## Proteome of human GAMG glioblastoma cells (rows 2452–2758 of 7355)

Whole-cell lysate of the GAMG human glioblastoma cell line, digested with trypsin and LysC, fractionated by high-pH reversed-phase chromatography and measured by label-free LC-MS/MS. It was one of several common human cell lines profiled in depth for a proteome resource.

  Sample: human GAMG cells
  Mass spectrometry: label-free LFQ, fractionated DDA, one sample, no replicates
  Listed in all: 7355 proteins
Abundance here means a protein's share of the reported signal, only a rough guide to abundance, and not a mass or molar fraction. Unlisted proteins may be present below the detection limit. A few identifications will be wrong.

Symbol	Protein	Share (ppm)
LARP7	La-related protein 7	47
PAK1IP1	p21-activated protein kinase-interacting protein 1	47
RPL26L1	Ribosomal protein uL24-like	47
VPS45	Vacuolar protein sorting-associated protein 45	47
CD2BP2	CD2 antigen cytoplasmic tail-binding protein 2	47
CHAMP1	Chromosome alignment-maintaining phosphoprotein 1	47
NHLRC2	NHL repeat-containing protein 2	47
PAF1	RNA polymerase II-associated factor 1 homolog	47
NKRF	NF-kappa-B-repressing factor	47
UBFD1	Ubiquitin domain-containing protein UBFD1	47
NIPBL	Nipped-B-like protein	47
TRIM16	Tripartite motif-containing protein 16	47
SLC12A2	Solute carrier family 12 member 2	47
NCOA7		47
TEX264	Testis-expressed protein 264	47
TRNT1	CCA tRNA nucleotidyltransferase 1, mitochondrial	47
CLNS1A	Methylosome subunit pICln	47
P3H2	Prolyl 3-hydroxylase 2	47
PRMT3	Protein arginine N-methyltransferase 3	47
NOC3L	Nucleolar complex protein 3 homolog	47
PNPO	Pyridoxine-5'-phosphate oxidase	47
TAB1	TGF-beta-activated kinase 1 and MAP3K7-binding protein 1	47
SYNC	Syncoilin	47
ARFGEF1	Brefeldin A-inhibited guanine nucleotide-exchange protein 1	47
NUP35	Nucleoporin NUP35	47
SRGAP2	SLIT-ROBO Rho GTPase-activating protein 2	47
EXOC3	Exocyst complex component 3	47
CCDC88A	Girdin	47
ATP13A1	Endoplasmic reticulum transmembrane helix translocase	47
IMMT	MICOS complex subunit MIC60	46
GNG12	Guanine nucleotide-binding protein G(I)/G(S)/G(O) subunit gamma-12	46
PAFAH1B2	Platelet-activating factor acetylhydrolase IB subunit alpha2	46
SLC39A14	Metal cation symporter ZIP14	46
ITGB3	Integrin beta-3	46
PYCR3	Pyrroline-5-carboxylate reductase 3	46
EEFSEC	Selenocysteine-specific elongation factor	46
NDUFB4	NADH dehydrogenase [ubiquinone] 1 beta subcomplex subunit 4	46
PRKCI	Protein kinase C	46
KIF20A	Kinesin-like protein KIF20A	46
GTF3C4	General transcription factor 3C polypeptide 4	46
DNAJC2	DnaJ homolog subfamily C member 2	46
HSPA14	Heat shock 70 kDa protein 14	46
ACOT13	Acyl-coenzyme A thioesterase 13	46
B4DXB9	Serine--tRNA ligase, mitochondrial	46
GIT1	ARF GTPase-activating protein GIT1	46
GPAT3	Glycerol-3-phosphate acyltransferase 3	46
MEMO1	Protein MEMO1	46
HSBP1	Heat shock factor-binding protein 1	46
ALDH4A1	Delta-1-pyrroline-5-carboxylate dehydrogenase, mitochondrial	46
MRPL15	Large ribosomal subunit protein uL15m	46
LSM14B	Protein LSM14 homolog B	46
SPECC1L	Cytospin-A	46
DPH5	Diphthine methyl ester synthase	46
TBC1D5	TBC1 domain family member 5	46
VPS4A	Vacuolar protein sorting-associated protein 4A	46
PRP4K	Serine/threonine-protein kinase PRP4 homolog	46
DNAJC5	DnaJ homolog subfamily C member 5	46
WDFY1	WD repeat and FYVE domain-containing protein 1	46
SYNJ2BP	Synaptojanin-2-binding protein	46
MTCL2	Microtubule cross-linking factor 2	46
Q5U0L9	Homer protein homolog 3	46
SNTB2	Beta-2-syntrophin	46
PTPRJ	Receptor-type tyrosine-protein phosphatase eta	46
MVD	Diphosphomevalonate decarboxylase	46
DDAH2	Putative hydrolase DDAH2	46
CLPB	Mitochondrial disaggregase	46
SRPK2	SRSF protein kinase 2	46
CYC1	Cytochrome c1, heme protein, mitochondrial	45
NSD2	Histone-lysine N-methyltransferase NSD2	45
TBCE	Tubulin-specific chaperone E	45
SCYL2	SCY1-like protein 2	45
APOBEC3B	DNA dC->dU-editing enzyme APOBEC-3B	45
DDRGK1	DDRGK domain-containing protein 1	45
PEG10	Retrotransposon-derived protein PEG10	45
ACSS2	Acetyl-coenzyme A synthetase, cytoplasmic	45
SPAG5	Sperm-associated antigen 5	45
MLPH		45
ACTR1B	Beta-centractin	45
MTX2	Metaxin-2	45
ATG7	Ubiquitin-like modifier-activating enzyme ATG7	45
PDP1	[Pyruvate dehydrogenase [acetyl-transferring]]-phosphatase 1, mitochondrial	45
LSM6	U6 snRNA-associated Sm-like protein LSm6	45
PTK2	Focal adhesion kinase 1	45
UTP18	U3 small nucleolar RNA-associated protein 18 homolog	45
HAGH	Hydroxyacylglutathione hydrolase, mitochondrial	45
DSG2	Desmoglein-2	45
TACC3	Transforming acidic coiled-coil-containing protein 3	45
DDI2	Protein DDI1 homolog 2	45
LRRC16A	LRRC16A protein	45
TMEM263	Transmembrane protein 263	45
BRAT1	Integrator complex assembly factor BRAT1	45
CARM1	Histone-arginine methyltransferase CARM1	45
DHX8	ATP-dependent RNA helicase DHX8	45
LYRM7	Complex III assembly factor LYRM7	45
FYCO1	FYVE and coiled-coil domain-containing protein 1	45
ATP5IF1	ATPase inhibitor, mitochondrial	45
RBFOX2/RBFOX1	RNA binding protein fox-1 homolog 2	45
APP	Amyloid-beta precursor protein	45
ANP32E	Acidic leucine-rich nuclear phosphoprotein 32 family member E	45
MBOAT7	Membrane-bound acylglycerophosphatidylinositol O-acyltransferase MBOAT7	45
GET4	Golgi to ER traffic protein 4 homolog	45
EXOSC9	Exosome complex component RRP45	44
PYCR2	Pyrroline-5-carboxylate reductase 2	44
ANKRD28	Serine/threonine-protein phosphatase 6 regulatory ankyrin repeat subunit A	44
PSME3IP1	PSME3-interacting protein	44
BIN1	Myc box-dependent-interacting protein 1	44
TOMM5	Mitochondrial import receptor subunit TOM5 homolog	44
DBR1	Lariat debranching enzyme	44
H2AX/H2AC1	Histone H2AX	44
CDC23	Cell division cycle protein 23 homolog	44
INTS13	Integrator complex subunit 13	44
EXOSC6	Exosome complex component MTR3	44
URB1	Nucleolar pre-ribosomal-associated protein 1	44
MICALL1	MICAL-like protein 1	44
CORO7	Coronin-7	44
PI4KA	Phosphatidylinositol 4-kinase alpha	44
AP2S1	AP-2 complex subunit sigma	44
MAN1B1	Endoplasmic reticulum mannosyl-oligosaccharide 1,2-alpha-mannosidase	44
ACOX1	Peroxisomal acyl-coenzyme A oxidase 1	44
KIF13B	Kinesin-like protein KIF13B	44
NTMT1	N-terminal Xaa-Pro-Lys N-methyltransferase 1	44
ANKFY1	Rabankyrin-5	44
STOM	Stomatin	44
ARMC6	Armadillo repeat-containing protein 6	44
LAMTOR5	Ragulator complex protein LAMTOR5	44
TBC1D23	TBC1 domain family member 23	44
MRPL46	Large ribosomal subunit protein mL46	44
CRIP2	Cysteine-rich protein 2	44
MEAK7	MTOR-associated protein MEAK7	44
ELP3	Elongator complex protein 3	44
CPA4	Carboxypeptidase A4	44
NOSIP	Nitric oxide synthase-interacting protein	44
HSPA13	Heat shock 70 kDa protein 13	44
ADGRE5	Adhesion G protein-coupled receptor E5	44
NDUFA13	NADH dehydrogenase [ubiquinone] 1 alpha subcomplex subunit 13	44
NCK1	SH2/SH3 adapter protein NCK1	44
MRPL50	Large ribosomal subunit protein mL50	44
PITHD1	PITH domain-containing protein 1	43
SEPTIN6	Septin-6	43
DHX38	Pre-mRNA-splicing factor ATP-dependent RNA helicase PRP16	43
KIFC1	Kinesin-like protein KIFC1	43
LRRFIP2	Leucine-rich repeat flightless-interacting protein 2	43
CEP41	Centrosomal protein of 41 kDa	43
UBE2V2	Ubiquitin-conjugating enzyme E2 variant 2	43
TBC1D13	TBC1 domain family member 13	43
H1-10	Histone H1.10	43
FAM98A	Protein FAM98A	43
DNAAF10	Dynein axonemal assembly factor 10	43
ATP6V0A1	V-type proton ATPase 116 kDa subunit a 1	43
SPART	Spartin	43
PHF6	PHD finger protein 6	43
UTP6	U3 small nucleolar RNA-associated protein 6 homolog	43
STX8	Syntaxin-8	43
RRAGC/RRAGD	Ras-related GTP-binding protein C	43
PSMB10	Proteasome subunit beta type-10	43
SAMD9	Sterile alpha motif domain-containing protein 9	43
CUL5	Cullin-5	43
WDR70	WD repeat-containing protein 70	43
STAM2	Signal transducing adapter molecule 2	43
DCAF1	DDB1- and CUL4-associated factor 1	43
MAD2L1	Mitotic spindle assembly checkpoint protein MAD2A	43
MRPS2	Small ribosomal subunit protein uS2m	43
USP11	Ubiquitin carboxyl-terminal hydrolase 11	43
NPM3	Nucleoplasmin-3	43
MRPL23	Large ribosomal subunit protein uL23m	43
CTR9	RNA polymerase-associated protein CTR9 homolog	43
GAR1	H/ACA ribonucleoprotein complex subunit 1	43
SLC39A7	Zinc transporter SLC39A7	43
USP19	Ubiquitin carboxyl-terminal hydrolase	43
TAP2	Antigen peptide transporter 2	43
ATP6V1F	V-type proton ATPase subunit F	43
MRPS25	Small ribosomal subunit protein mS25	42
DLGAP5	Disks large-associated protein 5	42
MPI	Mannose-6-phosphate isomerase	42
ERMP1	Endoplasmic reticulum metallopeptidase 1	42
NCAPD3	Condensin-2 complex subunit D3	42
GATC	Glutamyl-tRNA(Gln) amidotransferase subunit C, mitochondrial	42
PREB	Guanine nucleotide-exchange factor SEC12	42
ESF1	ESF1 homolog	42
ABHD14B	Putative protein-lysine deacylase ABHD14B	42
POLR1G	DNA-directed RNA polymerase I subunit RPA34	42
PPP1R9B	Neurabin-2	42
PPM1A	Protein phosphatase 1A	42
STX5	Syntaxin-5	42
MT-CYB	Cytochrome b	42
LZIC	Protein LZIC	42
TTC4	Tetratricopeptide repeat protein 4	42
ACSL1	Long-chain-fatty-acid--CoA ligase 1	42
EXOC5	Exocyst complex component 5	42
ARHGEF7	Rho guanine nucleotide exchange factor 7	42
LAMTOR1	Ragulator complex protein LAMTOR1	42
NELFE	Negative elongation factor E	42
MRPL49	Large ribosomal subunit protein mL49	42
PPP1R10	Serine/threonine-protein phosphatase 1 regulatory subunit 10	42
NME7	Nucleoside diphosphate kinase homolog 7	42
DDX10	Probable ATP-dependent RNA helicase DDX10	42
VPS18	Vacuolar protein sorting-associated protein 18 homolog	42
PYM1	Partner of Y14 and mago	42
CDK4	Cyclin-dependent kinase 4	42
ARMT1	Damage-control phosphatase ARMT1	42
POLE3	DNA polymerase epsilon subunit 3	42
STRN4	Striatin-4	42
KYAT3	Kynurenine--oxoglutarate transaminase 3	42
MAD1L1	Mitotic spindle assembly checkpoint protein MAD1	42
HIBCH	3-hydroxyisobutyryl-CoA hydrolase, mitochondrial	42
SLC35A4	SLC35A4 upstream open reading frame protein	41
PHAX	Phosphorylated adapter RNA export protein	41
CDH2	Cadherin-2	41
LSM12	Protein LSM12	41
CCDC9B	Coiled-coil domain-containing protein 9B	41
SDAD1	Protein SDA1 homolog	41
EEF1A2	Elongation factor 1-alpha 2	41
WDR75	WD repeat-containing protein 75	41
FBXO22	F-box only protein 22	41
YARS2	Tyrosine--tRNA ligase, mitochondrial	41
RABL6	Rab-like protein 6	41
OCRL	Inositol polyphosphate 5-phosphatase OCRL	41
PI4K2A	Phosphatidylinositol 4-kinase type 2-alpha	41
MTX1	Metaxin-1	41
MTHFD2	Bifunctional methylenetetrahydrofolate dehydrogenase/cyclohydrolase, mitochondrial	41
NLE1	Notchless protein homolog 1	41
MRPL4	Large ribosomal subunit protein uL4m	41
TRMT6	tRNA (adenine(58)-N(1))-methyltransferase non-catalytic subunit TRM6	41
TBK1	Serine/threonine-protein kinase TBK1	41
FKBP8	Peptidyl-prolyl cis-trans isomerase	41
MCCC1	Methylcrotonoyl-CoA carboxylase subunit alpha, mitochondrial	41
RTN1	Reticulon-1	41
NXF1	Nuclear RNA export factor 1	41
NF1	Neurofibromin	41
FIP1L1	Pre-mRNA 3'-end-processing factor FIP1	41
PKM2	Pyruvate kinase	41
VPS26B	Vacuolar protein sorting-associated protein 26B	41
FKBP2	Peptidyl-prolyl cis-trans isomerase FKBP2	41
ACOX3	Peroxisomal acyl-coenzyme A oxidase 3	41
RAB11FIP1	Rab11 family-interacting protein 1	41
EXOC1	Exocyst complex component 1	41
ATAD2	ATPase family AAA domain-containing protein 2	40
NUCKS1	Nuclear ubiquitous casein and cyclin-dependent kinase substrate 1	40
DCUN1D5	DCN1-like protein 5	40
LIG1	DNA ligase 1	40
PPP2R5E	Serine/threonine-protein phosphatase 2A 56 kDa regulatory subunit epsilon isoform	40
LMO7	LIM domain 7	40
ECI1	Enoyl-CoA delta isomerase 1, mitochondrial	40
SLC27A4	Long-chain fatty acid transport protein 4	40
MIPEP	Mitochondrial intermediate peptidase	40
FAM114A2	Protein FAM114A2	40
RPAP1	RNA polymerase II-associated protein 1	40
EHMT1	Histone-lysine N-methyltransferase EHMT1	40
UBXN7	UBX domain-containing protein 7	40
CKS2	Cyclin-dependent kinases regulatory subunit 2	40
SCAMP2	Secretory carrier-associated membrane protein 2	40
MORF4L1	Mortality factor 4-like protein 1	40
ATXN2	Ataxin 2	40
COX6B1	Cytochrome c oxidase subunit 6B1	40
TK1	Thymidine kinase, cytosolic	40
SCAF8	SR-related and CTD-associated factor 8	40
YME1L1	ATP-dependent zinc metalloprotease YME1L1	40
POFUT2	GDP-fucose protein O-fucosyltransferase 2	40
TRIP11	Thyroid receptor-interacting protein 11	40
CASK	Peripheral plasma membrane protein CASK	40
ACADSB	Short/branched chain specific acyl-CoA dehydrogenase, mitochondrial	40
MSH3	DNA mismatch repair protein Msh3	40
ECHDC1	Ethylmalonyl-CoA decarboxylase	40
NSUN5	28S rRNA (cytosine-C(5))-methyltransferase	40
CDC123	Translation initiation factor eIF2 assembly protein	40
LRBA	Lipopolysaccharide-responsive and beige-like anchor protein	40
DIP2B	Disco-interacting protein 2 homolog B	39
ZC3HC1	Zinc finger C3HC-type protein 1	39
HDAC2	Histone deacetylase 2	39
EIF2AK4	eIF-2-alpha kinase GCN2	39
CTCF	Transcriptional repressor CTCF	39
ATP5PF	ATP synthase peripheral stalk subunit F6, mitochondrial	39
CSNK1E	Casein kinase I isoform epsilon	39
SHMT1	Serine hydroxymethyltransferase, cytosolic	39
WIZ	WIZ zinc finger	39
BCL2L13	Bcl-2-like protein 13	39
LIMK2	Protein phosphatase 1 regulatory subunit 14	39
CTPS2	CTP synthase 2	39
AARSD1	Alanyl-tRNA editing protein Aarsd1	39
BAZ1A	Bromodomain adjacent to zinc finger domain protein 1A	39
IRF2BPL	Probable E3 ubiquitin-protein ligase IRF2BPL	39
RIOX2	Ribosomal oxygenase 2	39
CNPY3	Protein canopy homolog 3	39
SEPHS1	Selenide, water dikinase 1	39
MFAP1	Microfibrillar-associated protein 1	39
PNO1	RNA-binding protein PNO1	39
DNMBP	Dynamin-binding protein	39
SCARB2	Lysosome membrane protein 2	39
MIEN1	Migration and invasion enhancer 1	39
ZNF598	E3 ubiquitin-protein ligase ZNF598	39
GOLM1	Golgi membrane protein 1	39
STX12	Syntaxin-12	39
ASL	Argininosuccinate lyase	39
VPS28	Vacuolar protein sorting-associated protein 28 homolog	39
NOP16	Nucleolar protein 16	39
ARFGAP3	ADP-ribosylation factor GTPase-activating protein 3	39
STAMBP	STAM-binding protein	39
IST1	IST1 homolog	39
INPPL1	Phosphatidylinositol 3,4,5-trisphosphate 5-phosphatase 2	39
NACAD	NAC-alpha domain-containing protein 1	39
ARID2	AT-rich interactive domain-containing protein 2	39
MACROH2A2	Core histone macro-H2A.2	38
SPEN	Msx2-interacting protein	38
KIF3B	Kinesin-like protein KIF3B	38
GFUS	GDP-L-fucose synthase	38
IKBKG	NF-kappa-B essential modulator	38
CWC27	Spliceosome-associated protein CWC27 homolog	38